FUT10 – GDP-fucose protein O-fucosyltransferase 3 in Homo sapiens [Q6P4F1]

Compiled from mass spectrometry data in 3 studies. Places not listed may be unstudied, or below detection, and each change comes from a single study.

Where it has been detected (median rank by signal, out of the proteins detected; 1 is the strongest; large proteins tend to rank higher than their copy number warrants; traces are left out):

- D283 Med cells | #6600 of 9600 (1 study)

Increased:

- human HMC3 microglial cells | narciclasine (24 h) vs DMSO | 2.2-fold (n=3)

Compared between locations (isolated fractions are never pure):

- Homo sapiens A549 cells | late vs early endosomes, infected without amphotericin B | 4-fold lower (n=3)